Title: L7T4A8 PHIKZ185.1 in Pseudomonas phage phiKZ

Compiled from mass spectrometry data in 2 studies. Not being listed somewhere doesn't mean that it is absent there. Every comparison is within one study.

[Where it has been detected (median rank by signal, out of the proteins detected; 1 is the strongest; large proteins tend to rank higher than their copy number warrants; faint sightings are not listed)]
* cultured cells (Pseudomonas aeruginosa with Pseudomonas phage phiKZ): rank 1200 of 3000 (2 studies, 1100 to 1300)

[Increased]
* phiKZ infection (5 min) vs uninfected, without Juk [Pseudomonas aeruginosa cells grown in culture]: 8.4x (n=3)

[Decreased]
* Juk-expressing vs Juk-lacking cells, both infected with phiKZ for 5 min [Pseudomonas aeruginosa cells grown in culture]: 4.1x (n=3)